Insoluble proteome of E. coli ΔmetC cells expressing the de novo protein Resc4 E14K mutant [1-218 of 2189]

E. coli lacking metC cannot make cystathionine beta-lyase, an enzyme in methionine biosynthesis, and depends on the de novo designed protein Resc4 to grow in minimal medium. Cells expressing Resc4 with the E14K substitution were grown to stationary phase, and the insoluble material left after removing the soluble fraction was analysed.

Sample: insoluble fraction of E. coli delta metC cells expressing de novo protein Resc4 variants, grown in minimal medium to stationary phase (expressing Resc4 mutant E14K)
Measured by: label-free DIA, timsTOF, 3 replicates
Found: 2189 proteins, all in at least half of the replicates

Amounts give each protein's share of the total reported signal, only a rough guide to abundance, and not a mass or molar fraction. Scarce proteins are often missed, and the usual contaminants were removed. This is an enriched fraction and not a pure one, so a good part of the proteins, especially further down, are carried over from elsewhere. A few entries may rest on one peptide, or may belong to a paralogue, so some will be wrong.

| gene | accession | protein name | abundance (%) | usual location |
| --- | --- | --- | --- | --- |
| hns | P0ACF8 | DNA-binding protein H-NS | 1.7 | cytoplasm and nucleoid |
| gapA | P0A9B2 | Glyceraldehyde-3-phosphate dehydrogenase A | 1.4 | cytoplasm |
| mdh | P61889 | Malate dehydrogenase | 1.3 |  |
| metQ | P28635 | D-methionine-binding lipoprotein MetQ | 1.3 | cell membrane |
| ompA | P0A910 | Outer membrane protein A | 1.2 | cell outer membrane |
| hupA | P0ACF0 | DNA-binding protein HU-alpha | 1.2 | cytoplasm and nucleoid |
| tufA | P0CE47 | Elongation factor Tu 1 | 1.1 | cytoplasm and cell inner membrane |
| gpmA | P62707 | 2,3-bisphosphoglycerate-dependent phosphoglycerate mutase | 0.98 |  |
| rplI | P0A7R1 | Large ribosomal subunit protein bL9 | 0.97 |  |
| tpx | P0A862 | Thiol peroxidase | 0.93 | periplasm and cytoplasm |
| eno | P0A6P9 | Enolase | 0.89 | cytoplasm and cytoskeleton |
| rpsE | P0A7W1 | Small ribosomal subunit protein uS5 | 0.84 |  |
| crr | P69783 | PTS system glucose-specific EIIA component | 0.83 | cytoplasm |
| rpsJ | P0A7R5 | Small ribosomal subunit protein uS10 | 0.81 |  |
| rplD | P60723 | Large ribosomal subunit protein uL4 | 0.78 |  |
| cysK | P0ABK5 | Cysteine synthase A | 0.78 |  |
| rplA | P0A7L0 | Large ribosomal subunit protein uL1 | 0.69 |  |
| tsf | P0A6P1 | Elongation factor Ts | 0.69 | cytoplasm |
| atpA | P0ABB0 | ATP synthase subunit alpha | 0.69 | cell inner membrane |
| ridA | P0AF93 | 2-iminobutanoate/2-iminopropanoate deaminase | 0.68 | cytoplasm |
| rplY | P68919 | Large ribosomal subunit protein bL25 | 0.67 |  |
| rplK | P0A7J7 | Large ribosomal subunit protein uL11 | 0.63 |  |
| rplE | P62399 | Large ribosomal subunit protein uL5 | 0.62 |  |
| rplL | P0A7K2 | Large ribosomal subunit protein bL12 | 0.62 |  |
| ahpC | P0AE08 | Alkyl hydroperoxide reductase C | 0.62 | cytoplasm |
| cspC | P0A9Y6 | Cold shock-like protein CspC | 0.6 | cytoplasm |
| rplO | P02413 | Large ribosomal subunit protein uL15 | 0.59 |  |
| atpD | P0ABB4 | ATP synthase subunit beta | 0.59 | cell inner membrane |
| ihfA | P0A6X7 | Integration host factor subunit alpha | 0.59 | cytoplasm and nucleoid |
| rplX | P60624 | Large ribosomal subunit protein uL24 | 0.56 |  |
| skp | P0AEU7 | Chaperone protein Skp | 0.56 | periplasm |
| kbp | P0ADE6 | Potassium binding protein Kbp | 0.55 | cytoplasm |
| metB | P00935 | Cystathionine gamma-synthase | 0.55 | cytoplasm |
| rplQ | P0AG44 | Large ribosomal subunit protein bL17 | 0.54 |  |
| rplF | P0AG55 | Large ribosomal subunit protein uL6 | 0.53 |  |
| pgk | P0A799 | Phosphoglycerate kinase | 0.53 | cytoplasm |
| rpsC | P0A7V3 | Small ribosomal subunit protein uS3 | 0.53 |  |
| rplU | P0AG48 | Large ribosomal subunit protein bL21 | 0.53 |  |
| groES | P0A6F9 | Co-chaperonin GroES | 0.51 | cytoplasm |
| rplN | P0ADY3 | Large ribosomal subunit protein uL14 | 0.51 |  |
| rpsF | P02358 | Small ribosomal subunit protein bS6 | 0.5 |  |
| rplM | P0AA10 | Large ribosomal subunit protein uL13 | 0.49 |  |
| rplC | P60438 | Large ribosomal subunit protein uL3 | 0.48 |  |
| aceA | P0A9G6 | Isocitrate lyase | 0.46 |  |
| lpp | P69776 | Major outer membrane lipoprotein Lpp | 0.44 | cell outer membrane and secreted |
| hupB | P0ACF4 | DNA-binding protein HU-beta | 0.44 |  |
| rplV | P61175 | Large ribosomal subunit protein uL22 | 0.43 |  |
| metK | P0A817 | S-adenosylmethionine synthase | 0.43 | cytoplasm |
| moaB | P0AEZ9 | Molybdenum cofactor biosynthesis protein B | 0.42 |  |
| rpsG | P02359 | Small ribosomal subunit protein uS7 | 0.42 |  |
| rpsH | P0A7W7 | Small ribosomal subunit protein uS8 | 0.42 |  |
| pspA | P0AFM6 | Phage shock protein A | 0.41 | cytoplasm and cell inner membrane |
| rplR | P0C018 | Large ribosomal subunit protein uL18 | 0.41 |  |
| metC_Res_4 | DENOVO | metC rescuer protein 4 MetC_Res_4 | 0.39 |  |
| groEL | P0A6F5 | Chaperonin GroEL | 0.38 | cytoplasm |
| rpmD | P0AG51 | Large ribosomal subunit protein uL30 | 0.38 |  |
| acpP | P0A6A8 | Acyl carrier protein | 0.37 | cytoplasm |
| tig | P0A850 | Trigger factor | 0.37 | cytoplasm |
| rpmC | P0A7M6 | Large ribosomal subunit protein uL29 | 0.37 |  |
| rplJ | P0A7J3 | Large ribosomal subunit protein uL10 | 0.37 |  |
| ecnB | P0ADB7 | Entericidin B | 0.37 | cell membrane |
| rpsD | P0A7V8 | Small ribosomal subunit protein uS4 | 0.36 |  |
| rpsQ | P0AG63 | Small ribosomal subunit protein uS17 | 0.35 |  |
| znuA | P39172 | High-affinity zinc uptake system protein ZnuA | 0.35 | periplasm |
| aceE | P0AFG8 | Pyruvate dehydrogenase E1 component | 0.34 |  |
| yncE | P76116 | Uncharacterized protein YncE | 0.33 |  |
| rpsS | P0A7U3 | Small ribosomal subunit protein uS19 | 0.32 |  |
| trxA | P0AA25 | Thioredoxin 1 | 0.31 |  |
| rplS | P0A7K6 | Large ribosomal subunit protein bL19 | 0.31 |  |
| rpmB | P0A7M2 | Large ribosomal subunit protein bL28 | 0.3 |  |
| fabB | P0A953 | 3-oxoacyl-[acyl-carrier-protein] synthase 1 | 0.3 | cytoplasm |
| rpsA | P0AG67 | Small ribosomal subunit protein bS1 | 0.28 | cytoplasm |
| dnaK | P0A6Y8 | Chaperone protein DnaK | 0.28 | cytoplasm and cell inner membrane |
| rpsI | P0A7X3 | Small ribosomal subunit protein uS9 | 0.28 |  |
| rpsO | P0ADZ4 | Small ribosomal subunit protein uS15 | 0.28 |  |
| pheA | P0A9J8 | Bifunctional chorismate mutase/prephenate dehydratase | 0.27 | cytoplasm |
| csrA | P69913 | Carbon storage regulator | 0.27 | cytoplasm |
| oppA | P23843 | Periplasmic oligopeptide-binding protein OppA | 0.27 | periplasm |
| lrp | P0ACJ0 | Leucine-responsive regulatory protein | 0.27 |  |
| nusG | P0AFG0 | Transcription termination/antitermination protein NusG | 0.26 |  |
| lpdA | P0A9P0 | Dihydrolipoyl dehydrogenase | 0.26 | cytoplasm and cell inner membrane |
| metE | P25665 | 5-methyltetrahydropteroyltriglutamate--homocysteine methyltransferase | 0.26 |  |
| metN | P30750 | Methionine import ATP-binding protein MetN | 0.25 | cell inner membrane |
| rraA | P0A8R0 | Regulator of ribonuclease activity A | 0.25 | cytoplasm |
| rpmE | P0A7M9 | Large ribosomal subunit protein bL31 | 0.25 |  |
| elaB | P0AEH5 | Protein ElaB | 0.24 | cell inner membrane |
| livJ | P0AD96 | Leu/Ile/Val-binding protein | 0.24 | periplasm |
| yggX | P0A8P3 | Probable Fe(2+)-trafficking protein | 0.24 |  |
| metF | P0AEZ1 | 5,10-methylenetetrahydrofolate reductase | 0.24 |  |
| adk | P69441 | Adenylate kinase | 0.23 | cytoplasm |
| rpsU | P68679 | Small ribosomal subunit protein bS21 | 0.23 |  |
| fabA | P0A6Q3 | 3-hydroxydecanoyl-[acyl-carrier-protein] dehydratase | 0.23 | cytoplasm |
| icd | P08200 | Isocitrate dehydrogenase [NADP] | 0.23 |  |
| cirA | P17315 | Colicin I receptor | 0.23 | cell outer membrane |
| yqjD | P64581 | Uncharacterized protein YqjD | 0.22 | cell inner membrane |
| rpsP | P0A7T3 | Small ribosomal subunit protein bS16 | 0.22 |  |
| dapD | P0A9D8 | 2,3,4,5-tetrahydropyridine-2,6-dicarboxylate N-succinyltransferase | 0.22 | cytoplasm |
| pyrI | P0A7F3 | Aspartate carbamoyltransferase regulatory chain | 0.21 |  |
| ydhR | P0ACX3 | Putative monooxygenase YdhR | 0.21 |  |
| rpsT | P0A7U7 | Small ribosomal subunit protein bS20 | 0.21 |  |
| rpsB | P0A7V0 | Small ribosomal subunit protein uS2 | 0.21 |  |
| rpoA | P0A7Z4 | DNA-directed RNA polymerase subunit alpha | 0.21 |  |
| rpsR | P0A7T7 | Small ribosomal subunit protein bS18 | 0.21 |  |
| talB | P0A870 | Transaldolase B | 0.21 | cytoplasm |
| grpE | P09372 | Protein GrpE | 0.21 | cytoplasm |
| asd | P0A9Q9 | Aspartate-semialdehyde dehydrogenase | 0.2 |  |
| rpsL | P0A7S3 | Small ribosomal subunit protein uS12 | 0.2 |  |
| yajC | P0ADZ7 | Sec translocon accessory complex subunit YajC | 0.2 | cell inner membrane |
| fusA | P0A6M8 | Elongation factor G | 0.2 | cytoplasm |
| glnB | P0A9Z1 | Nitrogen regulatory protein P-II 1 | 0.19 |  |
| osmC | P0C0L2 | Peroxiredoxin OsmC | 0.19 | cytoplasm |
| zapB | P0AF36 | Cell division protein ZapB | 0.19 | cytoplasm |
| ppiD | P0ADY1 | Periplasmic chaperone PpiD | 0.19 | cell inner membrane |
| fabG | P0AEK2 | 3-oxoacyl-[acyl-carrier-protein] reductase FabG | 0.19 |  |
| frr | P0A805 | Ribosome-recycling factor | 0.18 | cytoplasm |
| slyD | P0A9K9 | FKBP-type peptidyl-prolyl cis-trans isomerase SlyD | 0.18 | cytoplasm |
| aceF | P06959 | Dihydrolipoyllysine-residue acetyltransferase component of pyruvate dehydrogenase complex | 0.18 |  |
| purA | P0A7D4 | Adenylosuccinate synthetase | 0.18 | cytoplasm |
| yajQ | P0A8E7 | Nucleotide-binding protein YajQ | 0.18 |  |
| dacC | P08506 | D-alanyl-D-alanine carboxypeptidase DacC | 0.18 | cell inner membrane |
| rpsM | P0A7S9 | Small ribosomal subunit protein uS13 | 0.18 |  |
| upp | P0A8F0 | Uracil phosphoribosyltransferase | 0.18 |  |
| yajG | P0ADA5 | Uncharacterized lipoprotein YajG | 0.18 | cell membrane |
| gstB | P0ACA7 | Glutathione S-transferase GstB | 0.18 |  |
| infC | P0A707 | Translation initiation factor IF-3 | 0.18 | cytoplasm |
| uspA | P0AED0 | Universal stress protein A | 0.18 | cytoplasm |
| osmY | P0AFH8 | Osmotically-inducible protein Y | 0.18 | periplasm |
| adhE | P0A9Q7 | Bifunctional aldehyde-alcohol dehydrogenase AdhE | 0.17 |  |
| rpmG | P0A7N9 | Large ribosomal subunit protein bL33 | 0.17 |  |
| gpmI | P37689 | 2,3-bisphosphoglycerate-independent phosphoglycerate mutase | 0.17 |  |
| rho | P0AG30 | Transcription termination factor Rho | 0.17 |  |
| zinT | P76344 | Metal-binding protein ZinT | 0.17 | cytoplasm and periplasm |
| potF | P31133 | Putrescine-binding periplasmic protein PotF | 0.17 | periplasm |
| ibpA | P0C054 | Small heat shock protein IbpA | 0.17 | cytoplasm |
| secB | P0AG86 | Protein-export protein SecB | 0.17 | cytoplasm |
| rpsK | P0A7R9 | Small ribosomal subunit protein uS11 | 0.16 |  |
| rplW | P0ADZ0 | Large ribosomal subunit protein uL23 | 0.16 |  |
| metAS | P07623 | Homoserine O-succinyltransferase | 0.16 | cytoplasm |
| ihfB | P0A6Y1 | Integration host factor subunit beta | 0.16 | cytoplasm |
| ptsH | P0AA04 | Phosphocarrier protein HPr | 0.16 | cytoplasm |
| hinT | P0ACE7 | Purine nucleoside phosphoramidase | 0.16 |  |
| ftsZ | P0A9A6 | Cell division protein FtsZ | 0.16 | cytoplasm |
| ppiB | P23869 | Peptidyl-prolyl cis-trans isomerase B | 0.16 | cytoplasm |
| fkpA | P45523 | FKBP-type peptidyl-prolyl cis-trans isomerase FkpA | 0.16 | periplasm |
| ompF | P02931 | Outer membrane porin F | 0.16 | cell outer membrane |
| ydgH | P76177 | Protein YdgH | 0.16 |  |
| grxC | P0AC62 | Glutaredoxin 3 | 0.15 |  |
| rplT | P0A7L3 | Large ribosomal subunit protein bL20 | 0.15 |  |
| gnsB | P77695 | Protein GnsB | 0.15 |  |
| ydgA | P77804 | Protein YdgA | 0.15 | cell inner membrane |
| acrA | P0AE06 | Multidrug efflux pump subunit AcrA | 0.15 | cell inner membrane |
| pnp | P05055 | Polyribonucleotide nucleotidyltransferase | 0.15 | cytoplasm |
| glyA | P0A825 | Serine hydroxymethyltransferase | 0.15 | cytoplasm |
| atpH | P0ABA4 | ATP synthase subunit delta | 0.15 | cell inner membrane |
| eda | P0A955 | KHG/KDPG aldolase | 0.15 | cytoplasm |
| hisC | P06986 | Histidinol-phosphate aminotransferase | 0.15 |  |
| gnd | P00350 | 6-phosphogluconate dehydrogenase, decarboxylating | 0.15 |  |
| yciI | P0AB55 | Protein YciI | 0.15 |  |
| cysP | P16700 | Thiosulfate-binding protein | 0.14 | periplasm |
| yhbY | P0AGK4 | RNA-binding protein YhbY | 0.14 | cytoplasm |
| yhdN | P36677 | Uncharacterized protein YhdN | 0.14 |  |
| hisG | P60757 | ATP phosphoribosyltransferase | 0.14 | cytoplasm |
| ygiW | P0ADU5 | Protein YgiW | 0.14 | periplasm |
| degP | P0C0V0 | Periplasmic serine endoprotease DegP | 0.14 | cell inner membrane |
| ssb | P0AGE0 | Single-stranded DNA-binding protein | 0.13 |  |
| mreB | P0A9X4 | Cell shape-determining protein MreB | 0.13 | cytoplasm |
| aspC | P00509 | Aspartate aminotransferase | 0.13 | cytoplasm |
| dppA | P23847 | Dipeptide-binding protein | 0.13 | periplasm |
| gmhA | P63224 | Phosphoheptose isomerase | 0.13 | cytoplasm |
| tpiA | P0A858 | Triosephosphate isomerase | 0.13 | cytoplasm |
| ydfG | P39831 | NADP-dependent 3-hydroxy acid dehydrogenase YdfG | 0.13 |  |
| thiD | P76422 | Hydroxymethylpyrimidine/phosphomethylpyrimidine kinase | 0.13 |  |
| hflK | P0ABC7 | Modulator of FtsH protease HflK | 0.13 | cell inner membrane |
| sucD | P0AGE9 | Succinate--CoA ligase [ADP-forming] subunit alpha | 0.13 |  |
| pfkA | P0A796 | ATP-dependent 6-phosphofructokinase isozyme 1 | 0.12 | cytoplasm |
| pheS | P08312 | Phenylalanine--tRNA ligase alpha subunit | 0.12 | cytoplasm |
| rplP | P0ADY7 | Large ribosomal subunit protein uL16 | 0.12 |  |
| serC | P23721 | Phosphoserine aminotransferase | 0.12 | cytoplasm |
| nfuA | P63020 | Fe/S biogenesis protein NfuA | 0.12 |  |
| serA | P0A9T0 | D-3-phosphoglycerate dehydrogenase | 0.12 |  |
| rpoZ | P0A800 | DNA-directed RNA polymerase subunit omega | 0.12 |  |
| nadE | P18843 | NH(3)-dependent NAD(+) synthetase | 0.12 |  |
| phoP | P23836 | Transcriptional regulatory protein PhoP | 0.12 | cytoplasm |
| iscU | P0ACD4 | Iron-sulfur cluster assembly scaffold protein IscU | 0.12 |  |
| hisD | P06988 | Histidinol dehydrogenase | 0.12 |  |
| rplB | P60422 | Large ribosomal subunit protein uL2 | 0.12 |  |
| ydjA | P0ACY1 | Putative NAD(P)H nitroreductase YdjA | 0.12 |  |
| bamA | P0A940 | Outer membrane protein assembly factor BamA | 0.12 | cell outer membrane |
| ndk | P0A763 | Nucleoside diphosphate kinase | 0.12 | cytoplasm |
| pyrB | P0A786 | Aspartate carbamoyltransferase catalytic subunit | 0.11 |  |
| yaeH | P62768 | UPF0325 protein YaeH | 0.11 |  |
| grxD | P0AC69 | Glutaredoxin 4 | 0.11 | cytoplasm |
| ftsH | P0AAI3 | ATP-dependent zinc metalloprotease FtsH | 0.11 | cell inner membrane |
| ackA | P0A6A3 | Acetate kinase | 0.11 | cytoplasm |
| tolB | P0A855 | Tol-Pal system protein TolB | 0.11 | periplasm |
| bcp | P0AE52 | Peroxiredoxin Bcp | 0.11 |  |
| fklB | P0A9L3 | FKBP-type 22 kDa peptidyl-prolyl cis-trans isomerase | 0.11 | cytoplasm and periplasm |
| gpt | P0A9M5 | Xanthine-guanine phosphoribosyltransferase | 0.11 | cell inner membrane |
| sdhA | P0AC41 | Succinate dehydrogenase flavoprotein subunit | 0.11 | cell inner membrane |
| can | P61517 | Carbonic anhydrase 2 | 0.11 |  |
| folE | P0A6T5 | GTP cyclohydrolase 1 | 0.11 |  |
| bamD | P0AC02 | Outer membrane protein assembly factor BamD | 0.11 | cell outer membrane |
| ompT | P09169 | Protease 7 | 0.11 | cell outer membrane |
| pgl | P52697 | 6-phosphogluconolactonase | 0.11 |  |
| glnH | P0AEQ3 | Glutamine-binding periplasmic protein | 0.11 | periplasm |
| purC | P0A7D7 | Phosphoribosylaminoimidazole-succinocarboxamide synthase | 0.1 |  |
| pntA | P07001 | NAD(P) transhydrogenase subunit alpha | 0.1 | cell inner membrane |
| surA | P0ABZ6 | Chaperone SurA | 0.1 | periplasm |
| fepA | P05825 | Ferrienterobactin receptor | 0.099 | cell outer membrane |
| hisJ | P0AEU0 | Histidine-binding periplasmic protein | 0.099 | periplasm |
| rpiA | P0A7Z0 | Ribose-5-phosphate isomerase A | 0.099 |  |
| ybjQ | P0A8C1 | UPF0145 protein YbjQ | 0.098 |  |
| sucB | P0AFG6 | Dihydrolipoyllysine-residue succinyltransferase component of 2-oxoglutarate dehydrogenase complex | 0.097 |  |
| entB | P0ADI4 | Enterobactin synthase component B | 0.097 | cytoplasm |
| nlpA | P04846 | Lipoprotein 28 | 0.097 | cell inner membrane |
| minD | P0AEZ3 | Septum site-determining protein MinD | 0.096 | cell inner membrane |
| ptsI | P08839 | Phosphoenolpyruvate-protein phosphotransferase | 0.095 | cytoplasm |
| sodA | P00448 | Superoxide dismutase [Mn] | 0.095 |  |

Ribosomal proteins, nucleoid proteins such as H-NS and HU, and membrane proteins such as OmpA, Lpp and ATP synthase subunits are prominent, as expected for pelleted material. Abundant cytosolic enzymes such as GapA and Mdh also rank near the top, so this is a crude fraction rather than a clean separation.